# Sus scrofa CROT (Carnitine O-octanoyltransferase) [A0A287B7Y5]

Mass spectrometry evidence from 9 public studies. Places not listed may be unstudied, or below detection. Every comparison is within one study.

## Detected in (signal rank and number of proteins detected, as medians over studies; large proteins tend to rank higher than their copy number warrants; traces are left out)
• jejunum [#350 of 3500 (1 study)]
• anterior pituitary cells [#540 of 6400 (1 study)]
• liver [#1500 of 5600 (1 study)]
• oocytes [#880 of 1700 (1 study)]
• pancreatic ductal organoids [#2400 of 8300 (1 study)]
• pituitary gland [#2200 of 6400 (1 study)]
• granulosa cells [#1700 of 3100 (1 study)]
• endometrium [#2700 of 5100 (1 study)]
• pancreas [#3600 of 6000 (1 study)]

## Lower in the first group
• born to hyperglycemic mothers vs born to normoglycemic mothers [liver of 3-day-old wild-type piglets]: 1.5x (n=9)